# Glycine max LOC100805249 (phenylalanine--tRNA ligase) [K7KNG2]

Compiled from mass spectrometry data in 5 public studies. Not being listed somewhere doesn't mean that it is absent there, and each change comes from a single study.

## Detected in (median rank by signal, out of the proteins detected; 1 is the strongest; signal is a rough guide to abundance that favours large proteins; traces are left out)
- root	no. 700 of 5500 (1 study)
- seed	no. 970 of 3500 (1 study)
- radicle	no. 1300 of 3100 (1 study)
- alternative protein food	no. 2100 of 4300 (1 study)
- leaf	no. 3100 of 7200 (1 study)